## Nedd4l (HECT-type E3 ubiquitin transferase), Rattus norvegicus

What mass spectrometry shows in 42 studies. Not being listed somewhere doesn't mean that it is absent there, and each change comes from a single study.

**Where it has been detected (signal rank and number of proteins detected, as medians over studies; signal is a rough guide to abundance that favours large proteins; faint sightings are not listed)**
  cerebellum molecular layer; no. 570 of 5100 (1 study)
  cultured neuronal cells; no. 1100 of 6300 (1 study)
  hippocampus; no. 1100 of 4800 (7 studies, 810 to 2000)
  cerebellar white matter; no. 1200 of 4900 (1 study)
  bone marrow mesenchymal stromal cells; no. 1500 of 7300 (1 study)
  nucleus accumbens; no. 1300 of 5900 (2 studies, 1300 to 1400)
  frontal cortex; no. 1300 of 5800 (2 studies, 900 to 1800)
  cortical neurons; no. 1200 of 3300 (2 studies, 1100 to 1200)
  astrocytes; no. 1200 of 3700 (1 study)
  RCS cells; no. 1200 of 3400 (1 study)
  INS-1 cells; no. 1700 of 5000 (1 study)
  cardiac fibroblasts; no. 1300 of 2800 (1 study)
  oligodendrocyte precursor cells; no. 1500 of 3400 (1 study)
  spinal cord; no. 2200 of 6700 (2 studies, 2000 to 2400)
  kidney; no. 2400 of 7300 (3 studies, 2100 to 4300)
  cardiomyocytes; no. 1500 of 3000 (1 study)
  heart; no. 2300 of 5500 (4 studies, 1600 to 3400)
  INS-1E cells; no. 3100 of 10000 (1 study)
  medial prefrontal cortex; no. 2200 of 4500 (1 study)
  medial amygdala; no. 2200 of 4500 (1 study)
  brain; no. 2100 of 3900 (3 studies, 2000 to 2700)
  cerebral cortex; no. 2200 of 3900 (1 study)
  neocortex; no. 2100 of 3300 (1 study)
  glomerulus; no. 3200 of 6200 (1 study)
  right ventricle; no. 2900 of 5300 (1 study)
  kidney tubules; no. 3100 of 5900 (1 study)
  right atrium; no. 3100 of 5700 (1 study)
  lung; no. 3600 of 7600 (2 studies, 2900 to 4200)
  left atrium; no. 3100 of 5600 (1 study)
  left ventricle; no. 3000 of 5400 (1 study)
  testis; no. 3100 of 5600 (1 study)
  neurointermediate lobe of pituitary; no. 3900 of 7800 (1 study)
  heart primordium; no. 4400 of 7200 (1 study)
  primitive heart tube; no. 4400 of 7100 (1 study)

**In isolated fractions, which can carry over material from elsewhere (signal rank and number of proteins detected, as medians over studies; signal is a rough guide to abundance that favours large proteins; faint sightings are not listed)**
  frontal cortex, synaptosomes; no. 830 of 6700 (1 study)
  INS-1E cells, cytoplasm; no. 1700 of 6800 (1 study)

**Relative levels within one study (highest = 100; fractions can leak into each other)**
  tumor cell spheroids 100, microvascular fragment spheroids 57, angiotumoroids 40
  fractions of INS-1E cells: cytoplasm 100, whole 41, nucleus 15, membranes 7

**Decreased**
  angiotumoroid (tumor cells plus microvascular fragments) vs tumor cell spheroid, in angiotumoroids of primary rat breast tumor cells co-cultured with adipose-derived microvascular fragments in low-attachment culture vs spheroids of primary rat breast tumor cells grown in low-attachment culture: 2.5x (n=4)

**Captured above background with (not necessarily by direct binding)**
  wild-type 14-3-3 pull-down vs K49E mutant 14-3-3 pull-down, both with vehicle, in GST-14-3-3 epsilon pull-downs from cortical neuron lysate of embryonic rats: quantified only in WT vehicle (n=3)

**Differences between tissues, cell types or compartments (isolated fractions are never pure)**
  cytoplasm vs total lysate, in Rattus norvegicus INS-1E cells: 1.8x higher (n=3)
  membrane fraction vs total lysate, in Rattus norvegicus INS-1E cells: 6.7x lower (n=3)
  nucleus vs total lysate, in Rattus norvegicus INS-1E cells: 2.9x lower (n=3)
  lung vs kidney, in Rattus norvegicus: 1.9x lower (n=4)
  testis vs kidney, in Rattus norvegicus: 1.8x lower (n=4)

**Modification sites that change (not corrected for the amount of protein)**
  S349 phosphorylation (A0A0G2JUY1): hyperosmotic stress vs untreated, in differentiated rat L6 myotubes: 2x higher (n=3)
  S350 phosphorylation (A0A0G2JUY1): hyperosmotic stress vs untreated, in differentiated rat L6 myotubes: 1.9x higher (n=3)
  S380 phosphorylation (A0A0G2JUY1): aripiprazole vs untreated, in differentiated rat L6 myotubes: 4.6x lower (n=4)
  S384 phosphorylation (A0A0G2JUY1): aripiprazole vs untreated, in differentiated rat L6 myotubes: 3.3x lower (n=4)